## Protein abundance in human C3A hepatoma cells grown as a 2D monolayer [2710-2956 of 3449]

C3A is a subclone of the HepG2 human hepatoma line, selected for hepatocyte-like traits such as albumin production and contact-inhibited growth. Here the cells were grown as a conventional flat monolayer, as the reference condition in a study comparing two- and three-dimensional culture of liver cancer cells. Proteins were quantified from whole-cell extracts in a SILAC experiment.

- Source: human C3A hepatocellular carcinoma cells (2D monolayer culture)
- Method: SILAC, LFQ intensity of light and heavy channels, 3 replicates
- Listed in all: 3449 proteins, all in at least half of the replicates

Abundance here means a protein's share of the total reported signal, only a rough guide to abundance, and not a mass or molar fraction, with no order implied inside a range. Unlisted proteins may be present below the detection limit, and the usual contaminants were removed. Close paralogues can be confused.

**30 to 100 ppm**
- Aladin (AAAS) [Q9NRG9]
- AP2-associated protein kinase 1 (AAK1) [Q2M2I8]
- Angio-associated migratory cell protein (AAMP) [Q13685]
- L-aminoadipate-semialdehyde dehydrogenase-phosphopantetheinyl transferase (AASDHPPT) [Q9NRN7]
- BRISC complex subunit Abraxas 2 (ABRAXAS2) [Q15018]
- Acyl-CoA-binding domain-containing protein 5 (ACBD5) [Q5T8D3]
- Arf-GAP domain and FG repeat-containing protein 2 (AGFG2) [O95081]
- A-kinase anchor protein 8 (AKAP8) [O43823]
- A-kinase anchor protein 9 (AKAP9) [Q99996]
- Aldehyde oxidase (AOX1) [Q06278]
- Methylthioribulose-1-phosphate dehydratase (APIP) [Q96GX9]
- DCC-interacting protein 13-alpha (APPL1) [Q9UKG1]
- DCC-interacting protein 13-beta (APPL2) [Q8NEU8]
- RNA helicase aquarius (AQR) [O60306]
- Arf-GAP with Rho-GAP domain, ANK repeat and PH domain-containing protein 1 (ARAP1) [Q96P48]
- ADP-ribosylation factor GTPase-activating protein 3 (ARFGAP3) [Q9NP61]
- Rho GTPase-activating protein 35 (ARHGAP35) [Q9NRY4]
- Rho guanine nucleotide exchange factor 7 (ARHGEF7) [Q14155]
- Ankyrin repeat and SOCS box protein 9 (ASB9) [Q96DX5]
- Set1/Ash2 histone methyltransferase complex subunit ASH2 (ASH2L) [Q9UBL3]
- Tether containing UBX domain for GLUT4 (ASPSCR1) [Q9BZE9]
- Isoaspartyl peptidase/L-asparaginase (ASRGL1) [Q7L266]
- Ataxin-2 (ATXN2) [Q99700]
- BRISC and BRCA1-A complex member 2 (BABAM2) [Q9NXR7]
- BET1 homolog (BET1) [O15155]
- Golgi-resident adenosine 3',5'-bisphosphate 3'-phosphatase (BPNT2) [Q9NX62]
- Bromodomain-containing protein 4 (BRD4) [O60885]
- UPF0696 protein C11orf68 (C11orf68) [Q9H3H3]
- Cell adhesion molecule 1 (CADM1) [Q9BY67]
- Calmodulin-regulated spectrin-associated protein 3 (CAMSAP3) [Q9P1Y5]
- Chromobox protein homolog 8 (CBX8) [Q9HC52]
- Coiled-coil domain-containing protein 12 (CCDC12) [Q8WUD4]
- Thyroid transcription factor 1-associated protein 26 (CCDC59) [Q9P031]
- Copper chaperone for superoxide dismutase (CCS) [O14618]
- Parafibromin (CDC73) [Q6P1J9]
- Cyclin-dependent kinase 5 (CDK5) [Q00535]
- Chromodomain-helicase-DNA-binding protein 2 (CHD2) [O14647]
- Putative lipid scramblase CLPTM1 (CLPTM1) [O96005]
- Clustered mitochondria protein homolog (CLUH) [O75153]
- Protein CMSS1 (CMSS1) [Q9BQ75]
- CCR4-NOT transcription complex subunit 3 (CNOT3) [O75175]
- Cytochrome c oxidase assembly factor 4 homolog, mitochondrial (COA4) [Q9NYJ1]
- Conserved oligomeric Golgi complex subunit 6 (COG6) [Q9Y2V7]
- Conserved oligomeric Golgi complex subunit 7 (COG7) [P83436]
- COP9 signalosome complex subunit 8 (COPS8) [Q99627]
- Coronin-7 (CORO7) [P57737]
- Cytochrome c oxidase subunit 7A2-like, mitochondrial (COX7A2L) [O14548]
- Carboxypeptidase D (CPD) [O75976]
- Carboxypeptidase E (CPE) [P16870]
- Carboxypeptidase Q (CPQ) [Q9Y646]
- Protein disulfide isomerase CRELD2 (CRELD2) [Q6UXH1]
- Cullin-5 (CUL5) [Q93034]
- CWF19-like protein 1 (CWF19L1) [Q69YN2]
- CXXC motif containing zinc binding protein (CZIB) [Q9NWV4]
- Putative hydrolase DDAH2 (DDAH2) [O95865]
- Aromatic-L-amino-acid decarboxylase (DDC) [P20711]
- ATP-dependent RNA helicase DDX24 (DDX24) [Q9GZR7]
- Dehydrogenase/reductase SDR family member 4 (DHRS4) [Q9BTZ2]
- Pre-mRNA-splicing factor ATP-dependent RNA helicase DHX16 (DHX16) [O60231]
- Disco-interacting protein 2 homolog B (DIP2B) [Q9P265]
- Dematin (DMTN) [Q08495]
- Nondiscriminating glutamyl-tRNA synthetase EARS2, mitochondrial (EARS2) [Q5JPH6]
- Eukaryotic translation initiation factor 4E-binding protein 1 (EIF4EBP1) [Q13541]
- Engulfment and cell motility protein 2 (ELMO2) [Q96JJ3]
- Elongator complex protein 3 (ELP3) [Q9H9T3]
- ER membrane protein complex subunit 3 (EMC3) [Q9P0I2]
- Epsin-1 (EPN1) [Q9Y6I3]
- Endoplasmic reticulum-Golgi intermediate compartment protein 3 (ERGIC3) [Q9Y282]
- Exocyst complex component 7 (EXOC7) [Q9UPT5]
- Exosome complex component RRP4 (EXOSC2) [Q13868]
- Constitutive coactivator of PPAR-gamma-like protein 1 (FAM120A) [Q9NZB2]
- Protein FAM50A (FAM50A) [Q14320]
- Protein FAM8A1 (FAM8A1) [Q9UBU6]
- IgG receptor FcRn large subunit p51 (FCGRT) [P55899]
- FK506-binding protein 15 (FKBP15) [Q5T1M5]
- Fragile X messenger ribonucleoprotein 1 (FMR1) [Q06787]
- Formin-binding protein 1-like (FNBP1L) [Q5T0N5]
- Cyclin-G-associated kinase (GAK) [O14976]
- Glutamate--cysteine ligase regulatory subunit (GCLM) [P48507]
- Ganglioside-induced differentiation-associated protein 2 (GDAP2) [Q9NXN4]
- Gem-associated protein 5 (GEMIN5) [Q8TEQ6]
- FAD-linked sulfhydryl oxidase ALR (GFER) [P55789]
- GRB10-interacting GYF protein 2 (GIGYF2) [Q6Y7W6]
- Bifunctional UDP-N-acetylglucosamine 2-epimerase/N-acetylmannosamine kinase (GNE) [Q9Y223]
- Golgi phosphoprotein 3 (GOLPH3) [Q9H4A6]
- General transcription factor 3C polypeptide 4 (GTF3C4) [Q9UKN8]
- 2-hydroxyacyl-CoA lyase 1 (HACL1) [Q9UJ83]
- Histidine--tRNA ligase, mitochondrial (HARS2) [P49590]
- HBS1-like protein (HBS1L) [Q9Y450]
- Inverted formin-2 (INF2) [Q27J81]
- Importin-9 (IPO9) [Q96P70]
- Integrin beta-2 (ITGB2) [P05107]
- Lysine-specific histone demethylase 1A (KDM1A) [O60341]
- DNA/RNA-binding protein KIN17 (KIN) [O60870]
- KRR1 small subunit processome component homolog (KRR1) [Q13601]
- Laminin subunit alpha-5 (LAMA5) [O15230]
- Ragulator complex protein LAMTOR5 (LAMTOR5) [O43504]
- Leucyl-cystinyl aminopeptidase (LNPEP) [Q9UIQ6]
- Protein-lysine 6-oxidase (LOX) [P28300]
- Protein LSM12 (LSM12) [Q3MHD2]
- Melanoma-associated antigen D2 (MAGED2) [Q9UNF1]
- Beta-mannosidase (MANBA) [O00462]
- Methionine--tRNA ligase, mitochondrial (MARS2) [Q96GW9]
- Microtubule-associated serine/threonine-protein kinase 3 (MAST3/MAST4) [O60307]
- DNA replication licensing factor MCM3 (MCM3) [P25205]
- Midasin (MDN1) [Q9NU22]
- tRNA (guanine-N(7)-)-methyltransferase (METTL1) [Q9UBP6]
- Alpha-1,3-mannosyl-glycoprotein 2-beta-N-acetylglucosaminyltransferase (MGAT1) [P26572]
- Mitochondrial genome maintenance exonuclease 1 (MGME1) [Q9BQP7]
- ATPase MORC2 (MORC2) [Q9Y6X9]
- MAGUK p55 subfamily member 7 (MPP7) [Q5T2T1]
- Small ribosomal subunit protein uS10m (MRPS10) [P82664]
- Small ribosomal subunit protein uS11m (MRPS11) [P82912]
- Myotubularin-related protein 12 (MTMR12) [Q9C0I1]
- Gamma-soluble NSF attachment protein (NAPG) [Q99747]
- Asparaginyl-tRNA synthetase (NARS2) [Q96I59]
- NBAS subunit of NRZ tethering complex (NBAS) [A2RRP1]
- Protein arginine methyltransferase NDUFAF7, mitochondrial (NDUFAF7) [Q7L592]
- Ribosome quality control complex subunit NEMF (NEMF) [O60524]
- Nuclear factor NF-kappa-B p100 subunit (NFKB2) [Q00653]
- NHL repeat-containing protein 3 (NHLRC3) [Q5JS37]
- Nardilysin (NRDC) [O43847]
- 28S rRNA (cytosine-C(5))-methyltransferase (NSUN5) [Q96P11]
- Diphosphoinositol polyphosphate phosphohydrolase 1 (NUDT3) [O95989]
- Nucleoporin Nup37 (NUP37) [Q8NFH4]
- Nuclear pore complex protein Nup50 (NUP50) [Q9UKX7]
- Inositol polyphosphate 5-phosphatase OCRL (OCRL) [Q01968]
- Protein O-GlcNAcase (OGA) [O60502]
- Prolyl 3-hydroxylase OGFOD1 (OGFOD1) [Q8N543]
- 5-oxoprolinase (OPLAH) [O14841]
- Origin recognition complex subunit 3 (ORC3) [Q9UBD5]
- Oxysterol-binding protein-related protein 9 (OSBPL9) [Q96SU4]
- Platelet-activating factor acetylhydrolase 2, cytoplasmic (PAFAH2) [Q99487]
- Polyadenylate-binding protein-interacting protein 1 (PAIP1) [Q9H074]
- PEST proteolytic signal-containing nuclear protein (PCNP) [Q8WW12]
- Sister chromatid cohesion protein PDS5 homolog A (PDS5A) [Q29RF7]
- Pyroglutamyl-peptidase 1 (PGPEP1) [Q9NXJ5]
- PHD finger-like domain-containing protein 5A (PHF5A) [Q7RTV0]
- Phosphorylase b kinase regulatory subunit beta (PHKB) [Q93100]
- GPI-anchor transamidase component PIGT (PIGT) [Q969N2]
- Pirin (PIR) [O00625]
- Lysosomal phospholipase A and acyltransferase (PLA2G15) [Q8NCC3]
- Probable thioesterase PNKD (PNKD) [Q8N490]
- Patatin-like phospholipase domain-containing protein 6 (PNPLA6) [Q8IY17]
- Protein O-glucosyltransferase 1 (POGLUT1) [Q8NBL1]
- DNA polymerase epsilon subunit 3 (POLE3) [Q9NRF9]
- DNA-directed RNA polymerases I and III subunit RPAC2 (POLR1D) [P0DPB6]
- DNA-directed RNA polymerase I subunit RPA34 (POLR1G) [O15446]
- DNA-directed RNA polymerase III subunit RPC1 (POLR3A) [O14802]
- DNA-directed RNA polymerase, mitochondrial (POLRMT) [O00411]
- Liprin-beta-2 (PPFIBP2) [Q8ND30]
- Periphilin-1 (PPHLN1) [Q8NEY8]
- Protein phosphatase 1B (PPM1B) [O75688]
- Serine/threonine-protein phosphatase 4 regulatory subunit 1 (PPP4R1) [Q8TF05]
- Serine/threonine-protein phosphatase 6 regulatory subunit 3 (PPP6R3) [Q5H9R7]
- Polyglutamine-binding protein 1 (PQBP1) [O60828]
- Protein PRRC2C (PRRC2C) [Q9Y520]
- Apoptosis-associated speck-like protein containing a CARD (PYCARD) [Q9ULZ3]
- Queuine tRNA-ribosyltransferase catalytic subunit 1 (QTRT1) [Q9BXR0]
- Rab3 GTPase-activating protein non-catalytic subunit (RAB3GAP2) [Q9H2M9]
- Prenylated Rab acceptor protein 1 (RABAC1) [Q9UI14]
- Geranylgeranyl transferase type-2 subunit alpha (RABGGTA) [Q92696]
- Geranylgeranyl transferase type-2 subunit beta (RABGGTB) [P53611]
- Retinoblastoma-binding protein 5 (RBBP5) [Q15291]
- E3 ubiquitin-protein ligase RBBP6 (RBBP6) [Q7Z6E9]
- RNA-binding protein 10 (RBM10) [P98175]
- RNA-binding protein 26 (RBM26) [Q5T8P6]
- RNA-binding protein 33 (RBM33) [Q96EV2]
- RCC1-like G exchanging factor-like protein (RCC1L) [Q96I51]
- Ribulose-phosphate 3-epimerase (RPE/RPEL1) [Q96AT9]
- Active regulator of SIRT1 (RPS19BP1) [Q86WX3]
- Ras-related GTP-binding protein C (RRAGC/RRAGD) [Q9HB90]
- Ras-related protein R-Ras2 (RRAS2) [P62070]
- Ribonucleoside-diphosphate reductase subunit M2 B (RRM2B) [Q7LG56]
- Ras suppressor protein 1 (RSU1) [Q15404]
- RNA polymerase-associated protein RTF1 homolog (RTF1) [Q92541]
- Replication termination factor 2 (RTF2) [Q9BY42]
- RWD domain-containing protein 1 (RWDD1) [Q9H446]
- Stearoyl-CoA desaturase (SCD) [O00767]
- SCY1-like protein 2 (SCYL2) [Q6P3W7]
- Stromal cell-derived factor 2 (SDF2) [Q99470]
- Septin-8 (SEPTIN8) [Q92599]
- Pigment epithelium-derived factor (SERPINF1) [P36955]
- Sialate O-acetylesterase (SIAE) [Q9HAT2]
- Paired amphipathic helix protein Sin3a (SIN3A) [Q96ST3]
- Superkiller complex protein 2 (SKIC2) [Q15477]
- Mitochondrial ornithine transporter 1 (SLC25A15) [Q9Y619]
- Zinc transporter 7 (SLC30A7) [Q8NEW0]
- Sodium-dependent multivitamin transporter (SLC5A6) [Q9Y289]
- Sodium- and chloride-dependent GABA transporter 3 (SLC6A11) [P48066]
- Sodium- and chloride-dependent neutral and basic amino acid transporter B(0+) (SLC6A14) [Q9UN76]
- SWI/SNF-related matrix-associated actin-dependent regulator of chromatin subfamily B member 1 (SMARCB1) [Q12824]
- SWI/SNF-related matrix-associated actin-dependent regulator of chromatin subfamily E member 1 (SMARCE1) [Q969G3]
- Sorting nexin-4 (SNX4) [O95219]
- Sorbin and SH3 domain-containing protein 1 (SORBS1) [Q9BX66]
- Spermatogenesis-associated protein 20 (SPATA20) [Q8TB22]
- SPRY domain-containing protein 4 (SPRYD4) [Q8WW59]
- STE20/SPS1-related proline-alanine-rich protein kinase (STK39) [Q9UEW8]
- Syntaxin-8 (STX8) [Q9UNK0]
- Syntaxin-binding protein 3 (STXBP3) [O00186]
- Syntaxin-binding protein 6 (STXBP6) [Q8NFX7]
- Sulfotransferase 1A2 (SULT1A2) [P50226]
- Surfeit locus protein 6 (SURF6) [O75683]
- Supervillin (SVIL) [O95425]
- Transforming acidic coiled-coil-containing protein 2 (TACC2) [O95359]
- Threonine--tRNA ligase, mitochondrial (TARS2) [Q9BW92]
- TBC1 domain family member 8B (TBC1D8B) [Q0IIM8]
- Serine/threonine-protein kinase TBK1 (TBK1) [Q9UHD2]
- TRPM8 channel-associated factor 1 (TCAF1) [Q9Y4C2]
- THO complex subunit 5 (THOC5) [Q13769]
- Cytotoxic granule associated RNA binding protein TIA1 (TIA1) [P31483]
- Tight junction protein 1 (TJP1) [Q07157]
- Transmembrane protein 126A (TMEM126A) [Q9H061]
- Transmembrane protein 41B (TMEM41B) [Q5BJD5]
- Transmembrane protein 70, mitochondrial (TMEM70) [Q9BUB7]
- Transmembrane protein 87A (TMEM87A) [Q8NBN3]
- Thioredoxin-related transmembrane protein 2 (TMX2) [Q9Y320]
- Toll-interacting protein (TOLLIP) [Q9H0E2]
- Translocating chain-associated membrane protein 1 (TRAM1) [Q15629]
- E3 ubiquitin-protein ligase TRIM47 (TRIM47) [Q96LD4]
- E3 ubiquitin-protein ligase TRIM71 (TRIM71) [Q2Q1W2]
- Cdc42-interacting protein 4 (TRIP10) [Q15642]
- tRNA (guanine(10)-N(2))-methyltransferase TRMT11 (TRMT11) [Q7Z4G4]
- NEDD8-activating enzyme E1 catalytic subunit (UBA3) [Q8TBC4]
- Ubiquitin-associated protein 2-like (UBAP2L) [Q14157]
- Ubiquitin-conjugating enzyme E2 H (UBE2H) [P62256]
- UBX domain-containing protein 1 (UBXN1) [Q04323]
- UBX domain-containing protein 7 (UBXN7) [O94888]
- Regulator of nonsense transcripts 2 (UPF2) [Q9HAU5]
- Regulator of nonsense transcripts 3B (UPF3B) [Q9BZI7]
- Ubiquinol-cytochrome c reductase complex assembly factor 4 (UQCC4) [Q4G0I0]
- Ubiquitin carboxyl-terminal hydrolase 11 (USP11) [P51784]
- Probable U3 small nucleolar RNA-associated protein 11 (UTP11) [Q9Y3A2]
- Vacuolar protein sorting-associated protein 33B (VPS33B) [Q9H267]
- Vacuolar protein sorting-associated protein 45 (VPS45) [Q9NRW7]
- Vacuolar protein sorting-associated protein 52 homolog (VPS52) [Q8N1B4]
- Vesicle transport through interaction with t-SNAREs homolog 1A (VTI1A) [Q96AJ9]
- WASH complex subunit 2A (WASHC2A) [Q641Q2]
- WASH complex subunit 4 (WASHC4) [Q2M389]
- pre-mRNA 3' end processing protein WDR33 (WDR33) [Q9C0J8]
- WD repeat-containing protein 48 (WDR48) [Q8TAF3]
- DNA repair protein XRCC1 (XRCC1) [P18887]
- Protein archease (ZBTB8OS) [Q8IWT0]
- Zinc finger CCCH domain-containing protein 11A (ZC3H11A) [O75152]
- Zinc finger protein-like 1 (ZFPL1) [O95159]
- Zinc finger Ran-binding domain-containing protein 2 (ZRANB2) [O95218]
- Centromere/kinetochore protein zw10 homolog (ZW10) [O43264]